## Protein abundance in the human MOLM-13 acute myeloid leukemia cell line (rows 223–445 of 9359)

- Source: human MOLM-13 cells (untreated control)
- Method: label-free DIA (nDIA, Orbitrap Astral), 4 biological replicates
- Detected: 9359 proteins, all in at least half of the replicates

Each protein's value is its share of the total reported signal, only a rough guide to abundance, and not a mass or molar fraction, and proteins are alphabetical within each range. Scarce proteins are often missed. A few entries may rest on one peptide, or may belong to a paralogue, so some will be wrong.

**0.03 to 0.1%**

| Gene name | Protein name |
| --- | --- |
| ACAT2 | Acetyl-CoA acetyltransferase, cytosolic |
| ACLY | ATP-citrate synthase |
| ACP1 | Low molecular weight phosphotyrosine protein phosphatase |
| ACTN4 | Alpha-actinin-4 |
| ACTR2 | Actin-related protein 2 |
| ADH5 | Alcohol dehydrogenase class-3 |
| AHNAK | Neuroblast differentiation-associated protein AHNAK |
| AK2 | Adenylate kinase 2, mitochondrial |
| ALYREF | THO complex subunit 4 |
| ANP32A | Acidic leucine-rich nuclear phosphoprotein 32 family member A |
| APRT | Adenine phosphoribosyltransferase |
| ARHGDIB | Rho GDP-dissociation inhibitor 2 |
| ARPC1B | Actin-related protein 2/3 complex subunit 1B |
| ARPC5L | Actin-related protein 2/3 complex subunit 5-like protein |
| ATIC | Bifunctional purine biosynthesis protein ATIC |
| ATP5MG | ATP synthase F(0) complex subunit g, mitochondrial |
| ATP5PO | ATP synthase peripheral stalk subunit OSCP, mitochondrial |
| AZU1 | Azurocidin |
| BANF1 | Barrier-to-autointegration factor |
| BSG | Basigin |
| C1QBP | Complement component 1 Q subcomponent-binding protein, mitochondrial |
| CACYBP | Calcyclin-binding protein |
| CALM1/CALM2/CALM3 | Calmodulin-1 |
| CALML3 | Calmodulin-like protein 3 |
| CAP1 | Adenylyl cyclase-associated protein 1 |
| CAPRIN1 | Caprin-1 |
| CAPZA1 | F-actin-capping protein subunit alpha-1 |
| CAPZB | F-actin-capping protein subunit beta |
| CAT | Catalase |
| CBX3 | Chromobox protein homolog 3 |
| CCT5 | T-complex protein 1 subunit epsilon |
| CCT6B | T-complex protein 1 subunit zeta-2 |
| CCT7 | T-complex protein 1 subunit eta |
| CDC37 | Hsp90 co-chaperone Cdc37 |
| CLTCL1 | Clathrin heavy chain 2 |
| COPA | Coatomer subunit alpha |
| COX4I1 | Cytochrome c oxidase subunit 4 isoform 1, mitochondrial |
| COX5A | Cytochrome c oxidase subunit 5A, mitochondrial |
| COX5B | Cytochrome c oxidase subunit 5B, mitochondrial |
| COX7A2 | Cytochrome c oxidase subunit 7A2, mitochondrial |
| CS | Citrate synthase, mitochondrial |
| CSE1L | Exportin-2 |
| CSTB | Cystatin-B |
| CTSD | Cathepsin D |
| CYB5R3 | NADH-cytochrome b5 reductase 3 |
| CYC1 | Cytochrome c1, heme protein, mitochondrial |
| CYCS | Cytochrome c |
| CYRIB | CYFIP-related Rac1 interactor B |
| DARS1 | Aspartate--tRNA ligase, cytoplasmic |
| DBI | Acyl-CoA-binding protein |
| DDX21 | Nucleolar RNA helicase 2 |
| DDX39B | Spliceosome RNA helicase DDX39B |
| DDX3Y | ATP-dependent RNA helicase DDX3Y |
| DUT | Deoxyuridine 5'-triphosphate nucleotidohydrolase, mitochondrial |
| EEF1B2 | Elongation factor 1-beta |
| EEF1E1 | Eukaryotic translation elongation factor 1 epsilon-1 |
| EFTUD2 | 116 kDa U5 small nuclear ribonucleoprotein component |
| EIF1B | Eukaryotic translation initiation factor 1b |
| EIF3G | Eukaryotic translation initiation factor 3 subunit G |
| EIF6 | Eukaryotic translation initiation factor 6 |
| ELANE | Neutrophil elastase |
| ELAVL1 | ELAV-like protein 1 |
| ELAVL4 | ELAV-like protein 4 |
| ERP44 | Endoplasmic reticulum resident protein 44 |
| ESD | S-formylglutathione hydrolase |
| ESYT1 | Extended synaptotagmin-1 |
| EZR | Ezrin |
| FASN | Fatty acid synthase |
| FAU | Ubiquitin-like FUBI-ribosomal protein eS30 fusion protein |
| FBL | rRNA 2'-O-methyltransferase fibrillarin |
| FEN1 | Flap endonuclease 1 |
| FKBP1A | Peptidyl-prolyl cis-trans isomerase FKBP1A |
| FKBP4 | Peptidyl-prolyl cis-trans isomerase FKBP4 |
| FLNA | Filamin-A |
| FSCN1 | Fascin |
| FUS | RNA-binding protein FUS |
| GART | Trifunctional purine biosynthetic protein adenosine-3 |
| GLRX3 | Glutaredoxin-3 |
| GMPS | GMP synthase [glutamine-hydrolyzing] |
| GNAI2 | Guanine nucleotide-binding protein G(i) subunit alpha-2 |
| GNB2 | Guanine nucleotide-binding protein G(I)/G(S)/G(T) subunit beta-2 |
| GSTO1 | Glutathione S-transferase omega-1 |
| HADHB | Trifunctional enzyme subunit beta, mitochondrial |
| HLA-A | HLA class I histocompatibility antigen, A alpha chain |
| HMGB2 | High mobility group protein B2 |
| HMGB3 | High mobility group protein B3 |
| HMGN1 | Non-histone chromosomal protein HMG-14 |
| HNRNPA0 | Heterogeneous nuclear ribonucleoprotein A0 |
| HNRNPAB | Heterogeneous nuclear ribonucleoprotein A/B |
| HNRNPL | Heterogeneous nuclear ribonucleoprotein L |
| HSPA4 | Heat shock 70 kDa protein 4 |
| HSPH1 | Heat shock protein 105 kDa |
| IARS1 | Isoleucine--tRNA ligase, cytoplasmic |
| IDH2 | Isocitrate dehydrogenase [NADP], mitochondrial |
| ILF3 | Interleukin enhancer-binding factor 3 |
| IMPDH2 | Inosine-5'-monophosphate dehydrogenase 2 |
| IQGAP1 | Ras GTPase-activating-like protein IQGAP1 |
| KHSRP | Far upstream element-binding protein 2 |
| KIF13A | Kinesin-like protein KIF13A |
| KPNB1 | Importin subunit beta-1 |
| LAMP2 | Lysosome-associated membrane glycoprotein 2 |
| LMAN2 | Vesicular integral-membrane protein VIP36 |
| LMNB1 | Lamin-B1 |
| LRPPRC | Leucine-rich PPR motif-containing protein, mitochondrial |
| LYZ | Lysozyme C |
| MACROH2A1 | Core histone macro-H2A.1 |
| MAT2A | S-adenosylmethionine synthase isoform type-2 |
| MATR3 | Matrin-3 |
| MCM2 | DNA replication licensing factor MCM2 |
| MCM7 | DNA replication licensing factor MCM7 |
| MDH1 | Malate dehydrogenase, cytoplasmic |
| MT-CO2 | Cytochrome c oxidase subunit 2 |
| MTHFD1 | C-1-tetrahydrofolate synthase, cytoplasmic |
| MYH14 | Myosin-14 |
| MYL12B/MYL12A | Myosin regulatory light chain 12B |
| MYL6B | Myosin light chain 6B |
| NACA | Nascent polypeptide-associated complex subunit alpha, muscle-specific form |
| NAP1L1 | Nucleosome assembly protein 1-like 1 |
| NEDD8 | Ubiquitin-like protein NEDD8 |
| NONO | Non-POU domain-containing octamer-binding protein |
| PABPN1 | Polyadenylate-binding protein 2 |
| PARK7 | Parkinson disease protein 7 |
| PCNA | Proliferating cell nuclear antigen |
| PDIA4 | Protein disulfide-isomerase A4 |
| PDLIM1 | PDZ and LIM domain protein 1 |
| PNP | Purine nucleoside phosphorylase |
| PPP1CA | Serine/threonine-protein phosphatase PP1-alpha catalytic subunit |
| PPP1R9A | Neurabin-1 |
| PPP2R1A | Serine/threonine-protein phosphatase 2A 65 kDa regulatory subunit A alpha isoform |
| PRDX4 | Peroxiredoxin-4 |
| PRKCSH | Glucosidase 2 subunit beta |
| PRKDC | DNA-dependent protein kinase catalytic subunit |
| PSAT1 | Phosphoserine aminotransferase |
| PSMA1 | Proteasome subunit alpha type-1 |
| PSMA3 | Proteasome subunit alpha type-3 |
| PSMA4 | Proteasome subunit alpha type-4 |
| PSMA5 | Proteasome subunit alpha type-5 |
| PSMA6 | Proteasome subunit alpha type-6 |
| PSMC3 | 26S proteasome regulatory subunit 6A |
| PSME1 | Proteasome activator complex subunit 1 |
| PYCARD | Apoptosis-associated speck-like protein containing a CARD |
| RAB11B | Ras-related protein Rab-11B |
| RAB1B | Ras-related protein Rab-1B |
| RAB2A | Ras-related protein Rab-2A |
| RAB7A | Ras-related protein Rab-7a |
| RANBP1 | Ran-specific GTPase-activating protein |
| RAP1B | Ras-related protein Rap-1b |
| RBBP4 | Histone-binding protein RBBP4 |
| RBBP7 | Histone-binding protein RBBP7 |
| RBMX | RNA-binding motif protein, X chromosome |
| RHOA | Transforming protein RhoA |
| RPL15 | Large ribosomal subunit protein eL15 |
| RPL18A | Large ribosomal subunit protein eL20 |
| RPL21 | Large ribosomal subunit protein eL21 |
| RPL23 | Large ribosomal subunit protein uL14 |
| RPL28 | Large ribosomal subunit protein eL28 |
| RPL29 | Large ribosomal subunit protein eL29 |
| RPL30 | Large ribosomal subunit protein eL30 |
| RPL35 | Large ribosomal subunit protein uL29 |
| RPL35A | Large ribosomal subunit protein eL33 |
| RPL36 | Large ribosomal subunit protein eL36 |
| RPL39/RPL39P5 | Large ribosomal subunit protein eL39 |
| RPL5 | Large ribosomal subunit protein uL18 |
| RPLP1 | Large ribosomal subunit protein P1 |
| RPN2 | Dolichyl-diphosphooligosaccharide--protein glycosyltransferase subunit 2 |
| RPS10 | Small ribosomal subunit protein eS10 |
| RPS10P5 | Putative ribosomal protein eS10-like |
| RPS11 | Small ribosomal subunit protein uS17 |
| RPS17 | Small ribosomal subunit protein eS17 |
| RPS24 | Small ribosomal subunit protein eS24 |
| RPS26 | Small ribosomal subunit protein eS26 |
| RPS3A | Small ribosomal subunit protein eS1 |
| RPS5 | Small ribosomal subunit protein uS7 |
| RSL1D1 | Ribosomal L1 domain-containing protein 1 |
| RTN4 | Reticulon-4 |
| RUVBL1 | RuvB-like 1 |
| RUVBL2 | RuvB-like 2 |
| S100A6 | Protein S100-A6 |
| SAR1B | Small COPII coat GTPase SAR1B |
| SCOC | Short coiled-coil protein |
| SERBP1 | SERPINE1 mRNA-binding protein 1 |
| SERPINB1 | Leukocyte elastase inhibitor |
| SF3B3 | Splicing factor 3B subunit 3 |
| SFPQ | Splicing factor, proline- and glutamine-rich |
| SHMT2 | Serine hydroxymethyltransferase, mitochondrial |
| SLC1A5 | Neutral amino acid transporter B(0) |
| SLC25A3 | Solute carrier family 25 member 3 |
| SND1 | Staphylococcal nuclease domain-containing protein 1 |
| SNRPD1 | Small nuclear ribonucleoprotein Sm D1 |
| SNRPD2 | Small nuclear ribonucleoprotein Sm D2 |
| SNRPD3 | Small nuclear ribonucleoprotein Sm D3 |
| SNRPGP15 | Putative small nuclear ribonucleoprotein G-like protein 15 |
| SOD1 | Superoxide dismutase [Cu-Zn] |
| SRM | Spermidine synthase |
| SRSF1 | Serine/arginine-rich splicing factor 1 |
| SRSF2 | Serine/arginine-rich splicing factor 2 |
| SRSF4 | Serine/arginine-rich splicing factor 4 |
| SRSF7 | Serine/arginine-rich splicing factor 7 |
| ST13 | Hsc70-interacting protein |
| STIP1 | Stress-induced-phosphoprotein 1 |
| SUB1 | Activated RNA polymerase II transcriptional coactivator p15 |
| TFRC | Transferrin receptor protein 1 |
| TLN1 | Talin-1 |
| TMEM167A | Protein kish-A |
| TMPO | Lamina-associated polypeptide 2, isoform alpha |
| TNPO1 | Transportin-1 |
| TPD52L2 | Tumor protein D54 |
| TPM4 | Tropomyosin alpha-4 chain |
| TRIM28 | Transcription intermediary factor 1-beta |
| TUBB6 | Tubulin beta-6 chain |
| U2AF2 | Splicing factor U2AF 65 kDa subunit |
| UBA1 | Ubiquitin-like modifier-activating enzyme 1 |
| UBE2I | SUMO-conjugating enzyme UBC9 |
| UBE2N | Ubiquitin-conjugating enzyme E2 N |
| UBE2V1 | Ubiquitin-conjugating enzyme E2 variant 1 |
| USP14 | Ubiquitin carboxyl-terminal hydrolase 14 |
| VARS1 | Valine--tRNA ligase |
| VPS35 | Vacuolar protein sorting-associated protein 35 |
| WDR1 | WD repeat-containing protein 1 |
| XRCC6 | X-ray repair cross-complementing protein 6 |
| YBX1 | Y-box-binding protein 1 |
| YWHAQ | 14-3-3 protein theta |
| ZYX | Zyxin |